Title: Protein content of human MDA-MB-468 breast cancer cells treated with control siRNA [1-258 of 6708]

MDA-MB-468 is a triple-negative, basal-like human breast adenocarcinoma cell line. These cells were transfected with a non-targeting control siRNA and served as the reference for a CD44 knockdown experiment, then lysed whole and measured by isobaric-tag proteomics.

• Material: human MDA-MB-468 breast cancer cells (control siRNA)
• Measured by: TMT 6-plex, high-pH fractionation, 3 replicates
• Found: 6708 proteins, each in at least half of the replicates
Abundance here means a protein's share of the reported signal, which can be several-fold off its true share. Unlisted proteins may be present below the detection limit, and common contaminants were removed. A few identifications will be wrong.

Actin, cytoplasmic 1 (ACTB): 0.78%; Heat shock protein HSP 90-beta (HSP90AB1): 0.77%; Keratin, type II cytoskeletal 8 (KRT8): 0.71%; Myosin-9 (MYH9): 0.61%; Keratin, type I cytoskeletal 19 (KRT19): 0.6%; Filamin-A (FLNA): 0.58%; Glyceraldehyde-3-phosphate dehydrogenase (GAPDH): 0.55%; 60 kDa heat shock protein, mitochondrial (HSPD1): 0.51%; Plectin (PLEC): 0.51%; Tubulin beta chain (TUBB): 0.45%; Alpha-enolase (ENO1): 0.45%; Elongation factor 1-alpha 1 (EEF1A1): 0.42%; Histone H2B type 1-L (H2BC13): 0.41%; Alpha-actinin-4 (ACTN4): 0.41%; Cytoplasmic dynein 1 heavy chain 1 (DYNC1H1): 0.39%; Tubulin alpha-1C chain (TUBA1C): 0.37%; Pyruvate kinase PKM (PKM): 0.36%; Neuroblast differentiation-associated protein AHNAK (AHNAK): 0.35%; Heat shock cognate 71 kDa protein (HSPA8): 0.34%; Nucleolin (NCL): 0.34%; Transitional endoplasmic reticulum ATPase (VCP): 0.33%; DNA-dependent protein kinase catalytic subunit (PRKDC): 0.32%; Keratin, type II cytoskeletal 7 (KRT7): 0.32%; Talin-1 (TLN1): 0.31%; Elongation factor 2 (EEF2): 0.3%; Heat shock 70 kDa protein 1A/1B (HSPA1A): 0.29%; Phosphoglycerate kinase 1 (PGK1): 0.29%; 14-3-3 protein zeta/delta (YWHAZ): 0.28%; Fatty acid synthase (FASN): 0.28%.
Prelamin-A/C (LMNA): 0.26%; Desmoplakin (DSP): 0.26%; Annexin A2 (ANXA2): 0.26%; Heterogeneous nuclear ribonucleoproteins A2/B1 (HNRNPA2B1): 0.25%; Histone H4 (H4C1): 0.25%; Filamin-B (FLNB): 0.25%; Spectrin alpha chain, non-erythrocytic 1 (SPTAN1): 0.24%; Clathrin heavy chain 1 (CLTC): 0.24%; Keratin, type I cytoskeletal 18 (KRT18): 0.23%; Endoplasmin (HSP90B1): 0.23%; Endoplasmic reticulum chaperone BiP (HSPA5): 0.22%; Heat shock protein HSP 90-alpha (HSP90AA1): 0.22%; Peptidyl-prolyl cis-trans isomerase A (PPIA): 0.22%; Fructose-bisphosphate aldolase A (ALDOA): 0.22%; Transketolase (TKT): 0.2%; Sodium/potassium-transporting ATPase subunit alpha-1 (ATP1A1): 0.2%; Bifunctional glutamate/proline--tRNA ligase (EPRS1): 0.2%; Calreticulin (CALR): 0.2%; Vinculin (VCL): 0.19%; L-lactate dehydrogenase A chain (LDHA): 0.19%; 14-3-3 protein epsilon (YWHAE): 0.19%; Leucine-rich PPR motif-containing protein, mitochondrial (LRPPRC): 0.19%; Nucleophosmin (NPM1): 0.19%; Calnexin (CANX): 0.19%; Moesin (MSN): 0.18%; Stress-70 protein, mitochondrial (HSPA9): 0.18%; Protein disulfide-isomerase (P4HB): 0.18%; Epidermal growth factor receptor (EGFR): 0.18%; Peroxiredoxin-1 (PRDX1): 0.18%.
Ribosome-binding protein 1 (RRBP1): 0.18%; Interleukin enhancer-binding factor 3 (ILF3): 0.18%; Interferon-induced GTP-binding protein Mx1 (MX1): 0.18%; Spectrin beta chain, non-erythrocytic 1 (SPTBN1): 0.18%; Heterogeneous nuclear ribonucleoprotein U (HNRNPU): 0.18%; Heterogeneous nuclear ribonucleoprotein K (HNRNPK): 0.18%; Aldo-keto reductase family 1 member C1 (AKR1C1): 0.18%; T-complex protein 1 subunit theta (CCT8): 0.17%; Stress-induced-phosphoprotein 1 (STIP1): 0.17%; Histone H1.4 (H1-4): 0.16%; Heterogeneous nuclear ribonucleoprotein Q (SYNCRIP): 0.16%; X-ray repair cross-complementing protein 6 (XRCC6): 0.15%; ATP-dependent RNA helicase A (DHX9): 0.15%; Ubiquitin-ribosomal protein eS31 fusion protein (RPS27A): 0.15%; Myoferlin (MYOF): 0.15%; Heterogeneous nuclear ribonucleoprotein M (HNRNPM): 0.15%; ATP synthase F(1) complex subunit alpha, mitochondrial (ATP5F1A): 0.15%; D-3-phosphoglycerate dehydrogenase (PHGDH): 0.14%; Glycogen phosphorylase, brain form (PYGB): 0.14%; Protein disulfide-isomerase A3 (PDIA3): 0.14%; Cofilin-1 (CFL1): 0.14%; Annexin A1 (ANXA1): 0.14%; Proliferation marker protein Ki-67 (MKI67): 0.14%; ADP/ATP translocase 2 (SLC25A5): 0.14%; Ezrin (EZR): 0.14%; ATP synthase F(1) complex subunit beta, mitochondrial (ATP5F1B): 0.14%; Nuclear mitotic apparatus protein 1 (NUMA1): 0.14%; Glucose-6-phosphate isomerase (GPI): 0.14%; Eukaryotic initiation factor 4A-I (EIF4A1): 0.14%.
Poly [ADP-ribose] polymerase 1 (PARP1): 0.13%; Ras GTPase-activating-like protein IQGAP1 (IQGAP1): 0.13%; Heterogeneous nuclear ribonucleoproteins C1/C2 (HNRNPC): 0.13%; Rab GDP dissociation inhibitor beta (GDI2): 0.13%; Ubiquitin carboxyl-terminal hydrolase 14 (USP14): 0.13%; Actin, alpha cardiac muscle 1 (ACTC1): 0.13%; X-ray repair cross-complementing protein 5 (XRCC5): 0.13%; T-complex protein 1 subunit beta (CCT2): 0.13%; Adenylyl cyclase-associated protein 1 (CAP1): 0.13%; Tropomyosin alpha-4 chain (TPM4): 0.13%; Transcription intermediary factor 1-beta (TRIM28): 0.12%; Pre-mRNA-processing-splicing factor 8 (PRPF8): 0.12%; Epiplakin (EPPK1): 0.12%; Plastin-3 (PLS3): 0.12%; Staphylococcal nuclease domain-containing protein 1 (SND1): 0.12%; T-complex protein 1 subunit eta (CCT7): 0.12%; Stalled ribosome sensor GCN1 (GCN1): 0.12%; T-complex protein 1 subunit gamma (CCT3): 0.12%; U5 small nuclear ribonucleoprotein 200 kDa helicase (SNRNP200): 0.12%; Profilin-1 (PFN1): 0.12%; Nucleoside diphosphate kinase (NME1-NME2): 0.12%; Ubiquitin-like modifier-activating enzyme 1 (UBA1): 0.12%; Small ribosomal subunit protein uS3 (RPS3): 0.12%; Tyrosine--tRNA ligase, cytoplasmic (YARS1): 0.11%; Large ribosomal subunit protein uL3 (RPL3): 0.11%; T-complex protein 1 subunit epsilon (CCT5): 0.11%; Lamin-B1 (LMNB1): 0.11%; 10 kDa heat shock protein, mitochondrial (HSPE1): 0.11%; T-complex protein 1 subunit zeta (CCT6A): 0.11%.
Heterogeneous nuclear ribonucleoprotein L (HNRNPL): 0.11%; Eukaryotic translation initiation factor 3 subunit A (EIF3A): 0.11%; Probable ATP-dependent RNA helicase DDX5 (DDX5): 0.11%; Heat shock 70 kDa protein 4 (HSPA4): 0.11%; T-complex protein 1 subunit alpha (TCP1): 0.11%; Eukaryotic translation initiation factor 4 gamma 1 (EIF4G1): 0.11%; Calmodulin (CALM2): 0.11%; Glycine--tRNA ligase (GARS1): 0.11%; Inorganic pyrophosphatase (PPA1): 0.11%; Histone H1.5 (H1-5): 0.11%; Stathmin (STMN1): 0.11%; Lupus La protein (SSB): 0.11%; Nucleolar RNA helicase 2 (DDX21): 0.11%; Protein disulfide-isomerase A4 (PDIA4): 0.11%; Alanine--tRNA ligase, cytoplasmic (AARS1): 0.11%; ATP-citrate synthase (ACLY): 0.11%; Myosin-14 (MYH14): 0.11%; Hsp90 co-chaperone Cdc37 (CDC37): 0.1%; Small ribosomal subunit protein eS1 (RPS3A): 0.1%; Nucleoprotein TPR (TPR): 0.1%; Elongation factor 1-gamma (EEF1G): 0.1%; Heat shock protein beta-1 (HSPB1): 0.1%; Signal transducer and activator of transcription 1-alpha/beta (STAT1): 0.1%; Elongation factor 1-delta (EEF1D): 0.1%; Dolichyl-diphosphooligosaccharide--protein glycosyltransferase subunit 1 (RPN1): 0.1%; Myristoylated alanine-rich C-kinase substrate (MARCKS): 0.1%; Transaldolase (TALDO1): 0.1%; Malate dehydrogenase, mitochondrial (MDH2): 0.1%; Isocitrate dehydrogenase [NADP] cytoplasmic (IDH1): 0.1%.
Coatomer subunit alpha (COPA): 0.1%; Alpha-actinin-1 (ACTN1): 0.1%; Small ribosomal subunit protein uS5 (RPS2): 0.1%; 6-phosphogluconate dehydrogenase, decarboxylating (PGD): 0.1%; Small ribosomal subunit protein RACK1 (RACK1): 0.1%; Unconventional myosin-VI (MYO6): 0.099%; Proliferating cell nuclear antigen (PCNA): 0.099%; Polyadenylate-binding protein 4 (PABPC4): 0.098%; Kinectin (KTN1): 0.098%; Malate dehydrogenase, cytoplasmic (MDH1): 0.098%; Importin-5 (IPO5): 0.097%; Histone H2A type 2-A (H2AC18): 0.096%; RNA-binding motif protein, X chromosome (RBMX): 0.096%; Heterogeneous nuclear ribonucleoprotein A1 (HNRNPA1): 0.096%; Arginine--tRNA ligase, cytoplasmic (RARS1): 0.096%; B-cell receptor-associated protein 31 (BCAP31): 0.095%; DNA (cytosine-5)-methyltransferase 1 (DNMT1): 0.094%; Valine--tRNA ligase (VARS1): 0.094%; Large ribosomal subunit protein uL4 (RPL4): 0.094%; Transgelin-2 (TAGLN2): 0.094%; T-complex protein 1 subunit delta (CCT4): 0.093%; Small ribosomal subunit protein eS4, X isoform (RPS4X): 0.093%; Interleukin enhancer-binding factor 2 (ILF2): 0.092%; Hypoxia up-regulated protein 1 (HYOU1): 0.092%; HLA class I histocompatibility antigen, A alpha chain (HLA-A): 0.092%; Argininosuccinate synthase (ASS1): 0.091%; Retinaldehyde dehydrogenase 3 (ALDH1A3): 0.091%; Large ribosomal subunit protein uL30 (RPL7): 0.091%; Trifunctional purine biosynthetic protein adenosine-3 (GART): 0.09%.
Isoleucine--tRNA ligase, cytoplasmic (IARS1): 0.09%; SERPINE1 mRNA-binding protein 1 (SERBP1): 0.09%; Vigilin (HDLBP): 0.089%; Chloride intracellular channel protein 1 (CLIC1): 0.089%; Histone H3.1 (H3C1): 0.089%; Cullin-associated NEDD8-dissociated protein 1 (CAND1): 0.089%; Trifunctional enzyme subunit alpha, mitochondrial (HADHA): 0.089%; Thymosin alpha-1 (PTMA): 0.088%; Cytoskeleton-associated protein 5 (CKAP5): 0.088%; Structural maintenance of chromosomes flexible hinge domain-containing protein 1 (SMCHD1): 0.087%; Calpain-1 catalytic subunit (CAPN1): 0.087%; Importin subunit beta-1 (KPNB1): 0.086%; Splicing factor 3B subunit 1 (SF3B1): 0.086%; Threonine--tRNA ligase 1, cytoplasmic (TARS1): 0.085%; Spliceosome RNA helicase DDX39B (DDX39B): 0.085%; Structural maintenance of chromosomes protein 2 (SMC2): 0.085%; Heat shock protein 105 kDa (HSPH1): 0.085%; Splicing factor, proline- and glutamine-rich (SFPQ): 0.085%; Eukaryotic translation initiation factor 5A-1 (EIF5A): 0.084%; Non-POU domain-containing octamer-binding protein (NONO): 0.084%; Structural maintenance of chromosomes protein 1A (SMC1A): 0.083%; C-1-tetrahydrofolate synthase, cytoplasmic (MTHFD1): 0.083%; DNA topoisomerase 2-alpha (TOP2A): 0.083%; Peptidyl-prolyl cis-trans isomerase FKBP4 (FKBP4): 0.082%; WD repeat-containing protein 1 (WDR1): 0.082%; Eukaryotic translation initiation factor 5B (EIF5B): 0.082%; High mobility group protein B1 (HMGB1): 0.082%; Non-selective voltage-gated ion channel VDAC1 (VDAC1): 0.082%; Matrin-3 (MATR3): 0.082%.
Annexin A5 (ANXA5): 0.082%; Large ribosomal subunit protein eL6 (RPL6): 0.081%; Methionine--tRNA ligase, cytoplasmic (MARS1): 0.081%; Polypyrimidine tract-binding protein 1 (PTBP1): 0.08%; Microtubule-associated protein (MAP4): 0.08%; Fumarate hydratase, mitochondrial (FH): 0.08%; Non-selective voltage-gated ion channel VDAC2 (VDAC2): 0.079%; Peptidyl-prolyl cis-trans isomerase B (PPIB): 0.079%; Calpastatin (CAST): 0.079%; Ras-related protein Rab-1A (RAB1A): 0.078%; L-lactate dehydrogenase B chain (LDHB): 0.078%; Serine hydroxymethyltransferase, mitochondrial (SHMT2): 0.078%; Proliferation-associated protein 2G4 (PA2G4): 0.078%; Large ribosomal subunit protein uL23 (RPL23A): 0.078%; Large ribosomal subunit protein uL18 (RPL5): 0.078%; Exportin-2 (CSE1L): 0.077%; Gelsolin (GSN): 0.077%; E3 SUMO-protein ligase RanBP2 (RANBP2): 0.077%; Poly(rC)-binding protein 1 (PCBP1): 0.077%; Far upstream element-binding protein 1 (FUBP1): 0.077%; Large ribosomal subunit protein uL22 (RPL17): 0.077%; Elongation factor Tu, mitochondrial (TUFM): 0.077%; Nicotinamide phosphoribosyltransferase (NAMPT): 0.077%; Glucosidase 2 subunit beta (PRKCSH): 0.077%; DNA damage-binding protein 1 (DDB1): 0.076%; Proteasome activator complex subunit 1 (PSME1): 0.076%; Aspartate--tRNA ligase, cytoplasmic (DARS1): 0.076%; Small ribosomal subunit protein eS8 (RPS8): 0.076%; Protein disulfide-isomerase A6 (PDIA6): 0.076%.
MICOS complex subunit MIC60 (IMMT): 0.076%; Large ribosomal subunit protein uL10 (RPLP0): 0.076%; Sarcoplasmic/endoplasmic reticulum calcium ATPase 2 (ATP2A2): 0.075%; Nuclear autoantigenic sperm protein (NASP): 0.075%; DNA repair nuclease/redox regulator APEX1 (APEX1): 0.075%; Leucine--tRNA ligase, cytoplasmic (LARS1): 0.074%; Y-box-binding protein 1 (YBX1): 0.074%; Succinate dehydrogenase [ubiquinone] flavoprotein subunit, mitochondrial (SDHA): 0.074%; Neutral alpha-glucosidase AB (GANAB): 0.074%; Splicing factor 3B subunit 3 (SF3B3): 0.073%; Splicing factor 3B subunit 2 (SF3B2): 0.073%; Lysine--tRNA ligase (KARS1): 0.072%; Peroxiredoxin-6 (PRDX6): 0.072%; Protein SET (SET): 0.072%; Very long-chain specific acyl-CoA dehydrogenase, mitochondrial (ACADVL): 0.071%; Bifunctional phosphoribosylaminoimidazole carboxylase/phosphoribosylaminoimidazole succinocarboxamide synthetase (PAICS): 0.071%; Phosphoglycerate mutase 1 (PGAM1): 0.071%; Kinesin-1 heavy chain (KIF5B): 0.071%; Eukaryotic translation initiation factor 3 subunit B (EIF3B): 0.071%; ATP-dependent RNA helicase DDX3X (DDX3X): 0.071%; Multifunctional protein CAD (CAD): 0.071%; Peroxiredoxin-2 (PRDX2): 0.071%; Phosphoserine aminotransferase (PSAT1): 0.071%; Small ribosomal subunit protein eS19 (RPS19): 0.07%; Glutathione S-transferase P (GSTP1): 0.07%; Ornithine aminotransferase, mitochondrial (OAT): 0.07%.

Keratins 8, 19, 7 and 18 and desmoplakin rank among the most abundant proteins, in line with the epithelial character of this line. Much of the rest of the top is made up of cytoskeletal, chaperone and glycolytic proteins typical of cultured cells.